## cheW, Purine-binding chemotaxis protein CheW, Pseudomonas putida

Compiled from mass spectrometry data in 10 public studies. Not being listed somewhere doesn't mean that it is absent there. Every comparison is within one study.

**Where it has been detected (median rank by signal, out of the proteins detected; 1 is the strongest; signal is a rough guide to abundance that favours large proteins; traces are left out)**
• cultured cells — no. 350 of 1900 (9 studies, middle half 310 to 400)

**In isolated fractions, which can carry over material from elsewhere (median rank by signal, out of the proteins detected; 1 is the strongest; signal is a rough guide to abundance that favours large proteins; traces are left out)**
• cultured cells, membranes — no. 410 of 2400 (1 study)

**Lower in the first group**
• L-malate added to D-alanine vs D-alanine alone, in engineered Pseudomonas putida KT2440 strain grown in M9 minimal medium: 2.1-fold (n=3)
• acetate vs glucose as carbon source, in Pseudomonas putida KT2440 wild-type strain cultures: 1.5-fold (n=3)
• 1 g/L isoprenol vs no isoprenol, in Pseudomonas putida KT2440 carrying an empty vector: 1.9-fold (n=4)